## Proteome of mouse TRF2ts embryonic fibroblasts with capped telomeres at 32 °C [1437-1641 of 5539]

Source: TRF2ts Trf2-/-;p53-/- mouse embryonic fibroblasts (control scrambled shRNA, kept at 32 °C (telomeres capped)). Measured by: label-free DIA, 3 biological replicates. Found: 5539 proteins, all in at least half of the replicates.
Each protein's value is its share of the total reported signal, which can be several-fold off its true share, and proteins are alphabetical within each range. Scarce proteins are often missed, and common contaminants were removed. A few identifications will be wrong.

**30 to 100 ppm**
Acaca Acetyl-CoA carboxylase 1
Acin1 Apoptotic chromatin condensation inducer in the nucleus
Acot13 Acyl-coenzyme A thioesterase 13
Acot2 Acyl-coenzyme A thioesterase 2, mitochondrial
Acsl4 Long-chain-fatty-acid--CoA ligase 4
Ada Adenosine deaminase
Adnp Activity-dependent neuroprotector homeobox protein
Ahcyl2/Ahcyl1 Putative adenosylhomocysteinase 3
Anp32e Acidic leucine-rich nuclear phosphoprotein 32 family member E
Ap1b1/Ap2b1 AP-1 complex subunit beta-1
Ap1s1 AP-1 complex subunit sigma-1A
Ap2b1 AP-2 complex subunit beta
Arpc2 Actin-related protein 2/3 complex subunit 2
Atp13a1 Endoplasmic reticulum transmembrane helix translocase
Atp6v1e1 V-type proton ATPase subunit E 1
Atp6v1g1 V-type proton ATPase subunit G 1
Bag3 BAG family molecular chaperone regulator 3
Bin1 Myc box-dependent-interacting protein 1
Bpnt1 3'(2'),5'-bisphosphate nucleotidase 1
Bri3bp BRI3-binding protein
Bzw2 eIF5-mimic protein 1
Camk2d Calcium/calmodulin-dependent protein kinase type II subunit delta
Cat Catalase
Ccdc59 Thyroid transcription factor 1-associated protein 26
Ccs Copper chaperone for superoxide dismutase
Cdk2 Cyclin-dependent kinase 2
Cdkn2aipnl CDKN2AIP N-terminal-like protein
Cebpz CCAAT/enhancer-binding protein zeta
Cenpe Centromere-associated protein E
Cep170 Centrosomal protein of 170 kDa
Cherp Calcium homeostasis endoplasmic reticulum protein
Chmp1b1/Chmp1b2 Charged multivesicular body protein 1B1
Ciapin1 Anamorsin
Cisd1 CDGSH iron-sulfur domain-containing protein 1
Clasp2 CLIP-associating protein 2
Cltb Clathrin light chain B
Cmpk1 UMP-CMP kinase
Cnot3 CCR4-NOT transcription complex subunit 3
Cnpy4 Protein canopy homolog 4
Copg1 Coatomer subunit gamma-1
Cops2 COP9 signalosome complex subunit 2
Csnk1d Casein kinase I isoform delta
Dctn1 Dynactin subunit 1
Ddx52 Probable ATP-dependent RNA helicase DDX52
Dnajb1 DnaJ homolog subfamily B member 1
Dnajb6 DnaJ homolog subfamily B member 6
Dync1i2 Cytoplasmic dynein 1 intermediate chain 2
Echs1 Enoyl-CoA hydratase, mitochondrial
Eci1 Enoyl-CoA delta isomerase 1, mitochondrial
Eef1e1 Eukaryotic translation elongation factor 1 epsilon-1
Eif2b4 Translation initiation factor eIF2B subunit delta
Elp3 Elongator complex protein 3
Enkd1 Enkurin domain-containing protein 1
Exosc5 Exosome complex component RRP46
Exosc8 Exosome complex component RRP43
FAM120A Constitutive coactivator of PPAR-gamma-like protein 1
Fam50a Protein FAM50A
Fcf1 rRNA-processing protein FCF1 homolog
Fip1l1 Pre-mRNA 3'-end-processing factor FIP1
Fkbp3 Peptidyl-prolyl cis-trans isomerase FKBP3
Flii Protein flightless-1 homolog
Flot1 Flotillin-1
Gatd3 Glutamine amidotransferase-like class 1 domain-containing protein 3, mitochondrial
Gemin5 Gem-associated protein 5
Gfpt1 Glutamine--fructose-6-phosphate aminotransferase [isomerizing] 1
Gins4 DNA replication complex GINS protein SLD5
Gnai3 Guanine nucleotide-binding protein G(i) subunit alpha-3
Gnb2 Guanine nucleotide-binding protein G(I)/G(S)/G(T) subunit beta-2
Gorasp2 Golgi reassembly-stacking protein 2
Gtf2f1 General transcription factor IIF subunit 1
Gtf2f2 General transcription factor IIF subunit 2
Hexim2 Protein HEXIM2
Hgs Hepatocyte growth factor-regulated tyrosine kinase substrate
Hk2 Hexokinase-2
Hnrnpul1 Heterogeneous nuclear ribonucleoprotein U-like protein 1
Hnrnpul2 Heterogeneous nuclear ribonucleoprotein U-like protein 2
Homer3 Homer protein homolog 3
Iars2 Isoleucine--tRNA ligase, mitochondrial
Ifi204 Interferon-activable protein 204
Ik Protein Red
Impact Protein IMPACT
Iqgap2/Iqgap1 Ras GTPase-activating-like protein IQGAP2
Ist1 IST1 homolog
Isyna1 Inositol-3-phosphate synthase 1
Itsn1 Intersectin-1
Jmjd6 Bifunctional arginine demethylase and lysyl-hydroxylase JMJD6
Kank2 KN motif and ankyrin repeat domain-containing protein 2
Lemd3 Inner nuclear membrane protein Man1
Lrpap1 Alpha-2-macroglobulin receptor-associated protein
Ltv1 Protein LTV1 homolog
Map1lc3b Microtubule-associated protein 1 light chain 3 beta
Map6 Microtubule-associated protein 6
Mbd3 Methyl-CpG-binding domain protein 3
Mbnl2/Mbnl1 Muscleblind-like protein 2
Mcu Calcium uniporter protein, mitochondrial
Me2 NAD-dependent malic enzyme, mitochondrial
Mpp1 55 kDa erythrocyte membrane protein
Mrpl11 Large ribosomal subunit protein uL11m
Mrpl50 Large ribosomal subunit protein mL50
Mrpl9 Large ribosomal subunit protein bL9m
Mrps14 Small ribosomal subunit protein uS14m
Mrps28 Small ribosomal subunit protein bS1m
Mrps7 Small ribosomal subunit protein uS7m
Mtarc2 Mitochondrial amidoxime reducing component 2
Mtmr12 Myotubularin-related protein 12
Mvp Major vault protein
Mxra7 Matrix-remodeling-associated protein 7
Myadm Myeloid-associated differentiation marker
Naf1 H/ACA ribonucleoprotein complex non-core subunit NAF1
Ncbp2 Nuclear cap-binding protein subunit 2
Nckap1 Nck-associated protein 1
Nherf1 Na(+)/H(+) exchange regulatory cofactor NHE-RF1
Nop9 Nucleolar protein 9
Nucb1 Nucleobindin-1
Nup62 Nuclear pore glycoprotein p62
Nxf1 Nuclear RNA export factor 1
Pacsin3 Protein kinase C and casein kinase II substrate protein 3
Pcolce Procollagen C-endopeptidase enhancer 1
Pcyox1 Prenylcysteine oxidase 1
Pcyt1a Choline-phosphate cytidylyltransferase A
Pdhx Pyruvate dehydrogenase protein X component, mitochondrial
Pdlim7 PDZ and LIM domain protein 7
Pgm2 Phosphopentomutase
Phax Phosphorylated adapter RNA export protein
Plrg1 Pleiotropic regulator 1
Pmm2 Phosphomannomutase 2
Pole3 DNA polymerase epsilon subunit 3
Polr2b DNA-directed RNA polymerase II subunit RPB2
Polr2c DNA-directed RNA polymerase II subunit RPB3
Polr2d DNA-directed RNA polymerase II subunit RPB4
Ppan Suppressor of SWI4 1 homolog
Ppat Amidophosphoribosyltransferase
Ppie Peptidyl-prolyl cis-trans isomerase E
Ppig Peptidyl-prolyl cis-trans isomerase G
Ppp1cb Serine/threonine-protein phosphatase PP1-beta catalytic subunit
Ppp4r2 Serine/threonine-protein phosphatase 4 regulatory subunit 2
Prl2c2 Prolactin-2C2
Prrc1 Protein PRRC1
Psma3 Proteasome subunit alpha type-3
Psme1 Proteasome activator complex subunit 1
Psmg1 Proteasome assembly chaperone 1
Pspc1 Paraspeckle component 1
Ptpn11 Tyrosine-protein phosphatase non-receptor type 11
Pura Transcriptional activator protein Pur-alpha
Pus1 Pseudouridylate synthase 1 homolog
Qdpr Dihydropteridine reductase
Rab3b Ras-related protein Rab-3B
Ranbp3 Ran-binding protein 3
Rbm17 Splicing factor 45
Rbm28 RNA-binding protein 28
Rbm7 RNA-binding protein 7
Rbm8a RNA-binding protein 8A
Rpa1 Replication protein A 70 kDa DNA-binding subunit
Rps6ka4 Ribosomal protein S6 kinase alpha-4
Rras2 Ras-related protein R-Ras2
Rrp8 Ribosomal RNA-processing protein 8
RtcA RNA 3'-terminal phosphate cyclase
Septin11 Septin-11
Sf3b4 Splicing factor 3B subunit 4
Sfxn3 Sideroflexin-3
Slc7a5 Large neutral amino acids transporter small subunit 1
Smarcc2 SWI/SNF complex subunit SMARCC2
Snx5 Sorting nexin-5
Sparc SPARC
Srsf4 Serine/arginine-rich splicing factor 4
Ssr3 Translocon-associated protein subunit gamma
Ssu72 RNA polymerase II subunit A C-terminal domain phosphatase SSU72
Stk3 Serine/threonine-protein kinase 3
Stub1 E3 ubiquitin-protein ligase CHIP
Stx7 Syntaxin-7
Sub1 Activated RNA polymerase II transcriptional coactivator p15
Suclg2 Succinate--CoA ligase [GDP-forming] subunit beta, mitochondrial
Supt5h Transcription elongation factor SPT5
Tbc1d10a TBC1 domain family member 10A
Thoc1 THO complex subunit 1
Thumpd1 THUMP domain-containing protein 1
Timm9 Mitochondrial import inner membrane translocase subunit Tim9
Tjp1 Tight junction protein 1
Tmx1 Thioredoxin-related transmembrane protein 1
Tom1 Target of Myb1 membrane trafficking protein
Tomm70 Mitochondrial import receptor subunit TOM70
Tor1aip1 Torsin-1A-interacting protein 1
Triobp TRIO and F-actin-binding protein
Trmt112 Multifunctional methyltransferase subunit TRM112-like protein
Tsfm Elongation factor Ts, mitochondrial
Txndc5 Thioredoxin domain-containing protein 5
Tyms Thymidylate synthase
Ube2c Ubiquitin-conjugating enzyme E2 C
Ubqln4 Ubiquilin-4
Uhrf1 E3 ubiquitin-protein ligase UHRF1
Urod Uroporphyrinogen decarboxylase
Usp47 Ubiquitin carboxyl-terminal hydrolase 47
Utp4 U3 small nucleolar RNA-associated protein 4 homolog
Vamp3 Vesicle-associated membrane protein 3
Vamp8 Vesicle-associated membrane protein 8
Vps35 Vacuolar protein sorting-associated protein 35
Vrk1 Serine/threonine-protein kinase VRK1
Wipi2 WD repeat domain phosphoinositide-interacting protein 2
Wnk1 Serine/threonine-protein kinase WNK1
Zc3h18 Zinc finger CCCH domain-containing protein 18
Zc3h4 Zinc finger CCCH domain-containing protein 4
Zfp36l2 mRNA decay activator protein ZFP36L2
Znf330 Zinc finger protein 330
Znf706 Zinc finger protein 706
Zpr1 Zinc finger protein ZPR1